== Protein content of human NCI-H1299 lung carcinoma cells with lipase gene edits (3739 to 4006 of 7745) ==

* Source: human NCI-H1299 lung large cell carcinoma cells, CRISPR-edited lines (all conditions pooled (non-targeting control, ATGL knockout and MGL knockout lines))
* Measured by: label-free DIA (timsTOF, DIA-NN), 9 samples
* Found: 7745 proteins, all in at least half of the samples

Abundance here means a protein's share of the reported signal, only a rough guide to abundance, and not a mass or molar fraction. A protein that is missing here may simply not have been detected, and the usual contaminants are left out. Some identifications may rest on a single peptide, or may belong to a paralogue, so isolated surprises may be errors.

Gene name,Protein,Share (ppm),Seen in
MRPS35,Small ribosomal subunit protein mS35,31,9/9
PITPNC1,Cytoplasmic phosphatidylinositol transfer protein 1,31,9/9
IFRD2,Interferon-related developmental regulator 2,31,9/9
HIP1R,Huntingtin-interacting protein 1-related protein,31,9/9
BCL2L1,Bcl-2-like protein 1,31,9/9
TSR2,Pre-rRNA-processing protein TSR2 homolog,31,9/9
ZFYVE16,Zinc finger FYVE domain-containing protein 16,31,9/9
MFN2,Mitofusin-2,31,9/9
MRPS24,Small ribosomal subunit protein uS3m,31,9/9
PHF14,PHD finger protein 14,31,9/9
CCDC93,Coiled-coil domain-containing protein 93,31,9/9
TANGO2,Transport and Golgi organization protein 2 homolog,31,9/9
GTF3C2,General transcription factor 3C polypeptide 2,31,9/9
RRP8,Ribosomal RNA-processing protein 8,31,9/9
CHD7,Chromodomain-helicase-DNA-binding protein 7,31,9/9
MTFR1,Mitochondrial fission regulator 1,31,9/9
TMEM106B,Transmembrane protein 106B,31,9/9
CHM,Rab proteins geranylgeranyltransferase component A 1,31,9/9
ARMCX3,Armadillo repeat-containing X-linked protein 3,31,9/9
CERS6,Ceramide synthase 6,31,9/9
FOXRED1,FAD-dependent oxidoreductase domain-containing protein 1,30,9/9
STRN4,Striatin-4,30,9/9
DAG1,Dystroglycan 1,30,9/9
PYCR2,Pyrroline-5-carboxylate reductase 2,30,9/9
SNX8,Sorting nexin-8,30,9/9
MIOS,GATOR2 complex protein MIOS,30,9/9
LMCD1,LIM and cysteine-rich domains protein 1,30,9/9
CREBBP,CREB-binding protein,30,9/9
CIAO2A,Cytosolic iron-sulfur assembly component 2A,30,9/9
TRIAP1,TP53-regulated inhibitor of apoptosis 1,30,9/9
PKN1,Serine/threonine-protein kinase N1,30,9/9
SH3PXD2B,SH3 and PX domain-containing protein 2B,30,9/9
ERG28,Ergosterol biosynthetic protein 28 homolog,30,9/9
GPD1L,Glycerol-3-phosphate dehydrogenase 1-like protein,30,9/9
LYSMD2,LysM and putative peptidoglycan-binding domain-containing protein 2,30,9/9
POLR2C,DNA-directed RNA polymerase II subunit RPB3,30,9/9
RWDD1,RWD domain-containing protein 1,30,9/9
AUH,"Methylglutaconyl-CoA hydratase, mitochondrial",30,9/9
CLPTM1L,Lipid scramblase CLPTM1L,30,9/9
PHACTR4,Phosphatase and actin regulator 4,30,9/9
STRIP1,Striatin-interacting protein 1,30,9/9
DHRS7B,Dehydrogenase/reductase SDR family member 7B,30,9/9
NFKB1,Nuclear factor NF-kappa-B p105 subunit,30,9/9
MED29,Mediator of RNA polymerase II transcription subunit 29,30,9/9
DYM,Dymeclin,30,9/9
ASPM,Abnormal spindle-like microcephaly-associated protein,30,9/9
DEGS1,Sphingolipid delta(4)-desaturase DES1,30,9/9
GAMT,Guanidinoacetate N-methyltransferase,30,9/9
MRGBP,MRG/MORF4L-binding protein,30,9/9
ZNHIT2,Zinc finger HIT domain-containing protein 2,30,9/9
FAM98C,Protein FAM98C,30,9/9
TIMP1,Metalloproteinase inhibitor 1,30,9/9
ME1,NADP-dependent malic enzyme,30,9/9
ACTMAP,Actin maturation protease,30,9/9
CACNA2D1,Voltage-dependent calcium channel subunit alpha-2/delta-1,30,9/9
NSMCE4A,Non-structural maintenance of chromosomes element 4 homolog A,30,9/9
LIAS,"Lipoyl synthase, mitochondrial",30,9/9
SMTN,Smoothelin,30,9/9
CTSA,Lysosomal protective protein,30,9/9
WDR76,WD repeat-containing protein 76,30,9/9
PTPN12,Tyrosine-protein phosphatase non-receptor type 12,30,9/9
SENP3,Sentrin-specific protease 3,30,9/9
ATPAF1,ATP synthase mitochondrial F1 complex assembly factor 1,30,9/9
SH3GLB2,Endophilin-B2,30,9/9
ICMT,Protein-S-isoprenylcysteine O-methyltransferase,30,9/9
C8orf88,Uncharacterized protein C8orf88,30,9/9
TGS1,Trimethylguanosine synthase,30,9/9
RHPN2,Rhophilin-2,30,9/9
ZFC3H1,Zinc finger C3H1 domain-containing protein,30,9/9
PLAU,Urokinase-type plasminogen activator,30,9/9
CHAMP1,Chromosome alignment-maintaining phosphoprotein 1,30,9/9
MRPS21,Small ribosomal subunit protein bS21m,30,9/9
ZC3H4,Zinc finger CCCH domain-containing protein 4,30,9/9
PITPNA,Phosphatidylinositol transfer protein alpha isoform,30,9/9
NUP58,Nucleoporin p58/p45,30,9/9
CIC,Protein capicua homolog,30,9/9
TERF2,Telomeric repeat-binding factor 2,30,9/9
UTP23,rRNA-processing protein UTP23 homolog,30,9/9
NF2,Merlin,30,9/9
INTS11,Integrator complex subunit 11,30,9/9
NAB1,NGFI-A-binding protein 1,30,9/9
CDK5RAP2,CDK5 regulatory subunit-associated protein 2,30,9/9
UHRF2,E3 ubiquitin-protein ligase UHRF2,30,9/9
PKHD1L1,Fibrocystin-L,30,6/9
ANO10,Anoctamin-10,30,9/9
ARHGAP29,Rho GTPase-activating protein 29,30,9/9
MT-ND1,NADH-ubiquinone oxidoreductase chain 1,30,9/9
IMPACT,Protein IMPACT,30,9/9
UBR1,E3 ubiquitin-protein ligase UBR1,30,9/9
Mgu,Uroporphyrinogen-III synthase,29,9/9
URGCP,Up-regulator of cell proliferation,29,9/9
CWC15,Spliceosome-associated protein CWC15 homolog,29,9/9
MED27,Mediator of RNA polymerase II transcription subunit 27,29,9/9
HPS6,BLOC-2 complex member HPS6,29,9/9
GID8,Glucose-induced degradation protein 8 homolog,29,9/9
TONSL,Tonsoku-like protein,29,9/9
HIF1AN,Hypoxia-inducible factor 1-alpha inhibitor,29,9/9
ADA,Adenosine deaminase,29,9/9
NAT14,Probable N-acetyltransferase 14,29,9/9
AKAP8,A-kinase anchor protein 8,29,9/9
WDR54,WD repeat-containing protein 54,29,9/9
BABAM2,BRISC and BRCA1-A complex member 2,29,9/9
PPM1A,Protein phosphatase 1A,29,9/9
GNG10,Guanine nucleotide-binding protein G(I)/G(S)/G(O) subunit gamma-10,29,9/9
NCOA2,Nuclear receptor coactivator 2,29,9/9
SNX17,Sorting nexin-17,29,9/9
PDSS2,All trans-polyprenyl-diphosphate synthase PDSS2,29,9/9
REPS1,RalBP1-associated Eps domain-containing protein 1,29,9/9
NSD2,Histone-lysine N-methyltransferase NSD2,29,9/9
HTT,Huntingtin,29,9/9
TASOR,Protein TASOR,29,9/9
QRICH1,Transcriptional regulator QRICH1,29,9/9
TFPI2,Tissue factor pathway inhibitor 2,29,9/9
TEDC1,Tubulin epsilon and delta complex protein 1,29,9/9
SNX4,Sorting nexin-4,29,9/9
YIF1B,Protein YIF1B,29,9/9
RLIG1,RNA ligase 1,29,9/9
GOLM2,Protein GOLM2,29,9/9
ATE1,Arginyl-tRNA--protein transferase 1,29,9/9
ESYT2,Extended synaptotagmin-2,29,9/9
NMI,N-myc-interactor,29,9/9
ATP6V0C,V-type proton ATPase 16 kDa proteolipid subunit c,29,9/9
EXOC8,Exocyst complex component 8,29,9/9
HIP1,Huntingtin-interacting protein 1,29,9/9
ABCB1,ATP-dependent translocase ABCB1,29,9/9
ZFP36L1,mRNA decay activator protein ZFP36L1,29,9/9
COG5,Conserved oligomeric Golgi complex subunit 5,29,9/9
L2HGDH,"L-2-hydroxyglutarate dehydrogenase, mitochondrial",29,9/9
CROT,Peroxisomal carnitine O-octanoyltransferase,29,9/9
IFT22,Intraflagellar transport protein 22 homolog,29,9/9
CEP97,Centrosomal protein of 97 kDa,29,9/9
HMGN1,Non-histone chromosomal protein HMG-14,29,9/9
WDR48,WD repeat-containing protein 48,29,9/9
TAOK3,Serine/threonine-protein kinase TAO3,29,9/9
NDUFS6,"NADH dehydrogenase [ubiquinone] iron-sulfur protein 6, mitochondrial",29,9/9
ADO,2-aminoethanethiol dioxygenase,29,9/9
CTDP1,RNA polymerase II subunit A C-terminal domain phosphatase,29,9/9
C2orf76,UPF0538 protein C2orf76,29,9/9
RAI14,Ankycorbin,29,9/9
EHMT1,Histone-lysine N-methyltransferase EHMT1,29,9/9
GPN1,GPN-loop GTPase 1,29,9/9
ORC1,Origin recognition complex subunit 1,29,9/9
PRKD2,Serine/threonine-protein kinase D2,29,9/9
HERC2,E3 ubiquitin-protein ligase HERC2,29,9/9
SPTY2D1,Protein SPT2 homolog,29,9/9
ALDH16A1,Aldehyde dehydrogenase family 16 member A1,29,9/9
ALG1,Chitobiosyldiphosphodolichol beta-mannosyltransferase,29,9/9
PLOD1,"Procollagen-lysine,2-oxoglutarate 5-dioxygenase 1",29,9/9
AURKA,Aurora kinase A,29,9/9
NAGA,Alpha-N-acetylgalactosaminidase,29,9/9
WIZ,Protein Wiz,29,9/9
JUNB,Transcription factor JunB,29,9/9
TTC28,Tetratricopeptide repeat protein 28,29,9/9
ENO2,Gamma-enolase,29,9/9
DAXX,Death domain-associated protein 6,28,9/9
BIRC2,Baculoviral IAP repeat-containing protein 2,28,9/9
MFN1,Mitofusin-1,28,9/9
AGPAT5,1-acyl-sn-glycerol-3-phosphate acyltransferase epsilon,28,9/9
SCLY,Selenocysteine lyase,28,9/9
NT5C,"5'(3')-deoxyribonucleotidase, cytosolic type",28,9/9
TRIP6,Thyroid receptor-interacting protein 6,28,9/9
NADK2,"NAD kinase 2, mitochondrial",28,9/9
AURKAIP1,Small ribosomal subunit protein mS38,28,9/9
PPFIA1,Liprin-alpha-1,28,9/9
GPAT3,Glycerol-3-phosphate acyltransferase 3,28,9/9
CDCA4,Cell division cycle-associated protein 4,28,9/9
AP5Z1,AP-5 complex subunit zeta-1,28,9/9
LRRFIP2,Leucine-rich repeat flightless-interacting protein 2,28,9/9
KIF14,Kinesin-like protein KIF14,28,9/9
TM9SF2,Transmembrane 9 superfamily member 2,28,9/9
MICA,MHC class I polypeptide-related sequence A,28,9/9
IMPDH1,Inosine-5'-monophosphate dehydrogenase 1,28,9/9
TIMM9,Mitochondrial import inner membrane translocase subunit Tim9,28,9/9
AGPAT2,1-acyl-sn-glycerol-3-phosphate acyltransferase beta,28,9/9
RPS6KB2,Ribosomal protein S6 kinase beta-2,28,9/9
CHAC2,Glutathione-specific gamma-glutamylcyclotransferase 2,28,9/9
DHPS,Deoxyhypusine synthase,28,9/9
UQCC3,Ubiquinol-cytochrome-c reductase complex assembly factor 3,28,9/9
SKA2,Spindle and kinetochore-associated protein 2,28,9/9
MARS2,"Methionine--tRNA ligase, mitochondrial",28,9/9
GSTM3,Glutathione S-transferase Mu 3,28,9/9
ECE1,Endothelin-converting enzyme 1,28,9/9
NME7,Nucleoside diphosphate kinase homolog 7,28,9/9
KLHL9,Kelch-like protein 9,28,9/9
ZC3H13,Zinc finger CCCH domain-containing protein 13,28,9/9
FAM118B,Protein FAM118B,28,9/9
PLEKHA5,Pleckstrin homology domain-containing family A member 5,28,9/9
MGAT1,"Alpha-1,3-mannosyl-glycoprotein 2-beta-N-acetylglucosaminyltransferase",28,9/9
RPAP1,RNA polymerase II-associated protein 1,28,9/9
BUB1,Mitotic checkpoint serine/threonine-protein kinase BUB1,28,9/9
TRIM47,E3 ubiquitin-protein ligase TRIM47,28,9/9
ANAPC5,Anaphase-promoting complex subunit 5,28,9/9
COG3,Conserved oligomeric Golgi complex subunit 3,28,9/9
ABCC4,ATP-binding cassette sub-family C member 4,28,9/9
CUL4A,Cullin-4A,28,9/9
TM9SF1,Transmembrane 9 superfamily member 1,28,9/9
IDH2,"Isocitrate dehydrogenase [NADP], mitochondrial",28,9/9
F8A1,40-kDa huntingtin-associated protein,28,9/9
KLC4,Kinesin light chain 4,28,9/9
CENPH,Centromere protein H,28,9/9
NIPBL,Nipped-B-like protein,28,9/9
RSF1,Remodeling and spacing factor 1,28,9/9
CCDC59,Thyroid transcription factor 1-associated protein 26,28,9/9
CCDC25,Coiled-coil domain-containing protein 25,28,9/9
PI4KA,Phosphatidylinositol 4-kinase alpha,28,9/9
GOLGA3,Golgin subfamily A member 3,28,9/9
NME6,Nucleoside diphosphate kinase 6,28,9/9
EHD2,EH domain-containing protein 2,28,9/9
TAF2,Transcription initiation factor TFIID subunit 2,28,9/9
ACBD5,Acyl-CoA-binding domain-containing protein 5,28,9/9
TAF12,Transcription initiation factor TFIID subunit 12,28,9/9
PAK1,Serine/threonine-protein kinase PAK 1,28,9/9
MED30,Mediator of RNA polymerase II transcription subunit 30,28,9/9
ALKBH4,Alpha-ketoglutarate-dependent dioxygenase alkB homolog 4,28,9/9
UFSP2,Ufm1-specific protease 2,28,9/9
ADAT2,tRNA-specific adenosine deaminase 2,28,9/9
EEF1AKMT2,EEF1A lysine methyltransferase 2,28,9/9
CETN2,Centrin-2,28,9/9
KAT7,Histone acetyltransferase KAT7,28,9/9
ZNHIT3,Zinc finger HIT domain-containing protein 3,28,9/9
UBE2G1,Ubiquitin-conjugating enzyme E2 G1,28,9/9
S100A16,Protein S100-A16,28,9/9
SEC62,Translocation protein SEC62,28,9/9
METTL26,Methyltransferase-like 26,28,9/9
CARNMT1,Carnosine N-methyltransferase,28,9/9
RAP2B,Ras-related protein Rap-2b,28,9/9
DGLUCY,"D-glutamate cyclase, mitochondrial",28,9/9
TANGO6,Transport and Golgi organization protein 6 homolog,28,9/9
ERGIC3,Endoplasmic reticulum-Golgi intermediate compartment protein 3,28,9/9
CALD1,Caldesmon,28,9/9
LTBP4,Latent-transforming growth factor beta-binding protein 4,28,9/9
HAUS8,HAUS augmin-like complex subunit 8,28,9/9
MPRIP,Myosin phosphatase Rho-interacting protein,27,9/9
BABAM1,BRISC and BRCA1-A complex member 1,27,9/9
PCCB,"Propionyl-CoA carboxylase beta chain, mitochondrial",27,9/9
FNBP4,Formin-binding protein 4,27,9/9
MYO18A,Unconventional myosin-XVIIIa,27,9/9
STXBP4,Syntaxin-binding protein 4,27,9/9
RETSAT,"All-trans-retinol 13,14-reductase",27,9/9
TMX4,Thioredoxin-related transmembrane protein 4,27,9/9
KATNA1,Katanin p60 ATPase-containing subunit A1,27,9/9
SLC25A17,Peroxisomal membrane protein PMP34,27,9/9
KRIT1,Krev interaction trapped protein 1,27,9/9
VPS26B,Vacuolar protein sorting-associated protein 26B,27,9/9
MBD2,Methyl-CpG-binding domain protein 2,27,9/9
MYO9B,Unconventional myosin-IXb,27,9/9
ARFGEF2,Brefeldin A-inhibited guanine nucleotide-exchange protein 2,27,9/9
RMC1,Regulator of MON1-CCZ1 complex,27,9/9
TXNDC11,Thioredoxin domain-containing protein 11,27,7/9
GNB1L,Guanine nucleotide-binding protein subunit beta-like protein 1,27,9/9
CC2D1B,Coiled-coil and C2 domain-containing protein 1B,27,9/9
ITGA4,Integrin alpha-4,27,9/9
TSC22D4,TSC22 domain family protein 4,27,9/9
ACSS2,"Acetyl-coenzyme A synthetase, cytoplasmic",27,9/9
LYPLAL1,Lysophospholipase-like protein 1,27,9/9
DOCK10,Dedicator of cytokinesis protein 10,27,9/9
SLC6A6,Sodium- and chloride-dependent taurine transporter,27,9/9
KMT2B,Histone-lysine N-methyltransferase 2B,27,9/9
NSMAF,Protein FAN,27,9/9
SMARCAL1,SWI/SNF-related matrix-associated actin-dependent regulator of chromatin subfamily A-like protein 1,27,9/9
PGGT1B,Geranylgeranyl transferase type-1 subunit beta,27,9/9
DNLZ,DNL-type zinc finger protein,27,9/9
DCAF1,DDB1- and CUL4-associated factor 1,27,9/9
POLR3F,DNA-directed RNA polymerase III subunit RPC6,27,9/9
ACOX1,Peroxisomal acyl-coenzyme A oxidase 1,27,9/9
SPECC1L,Cytospin-A,27,9/9
MEN1,Menin,27,9/9
VRK2,Serine/threonine-protein kinase VRK2,27,9/9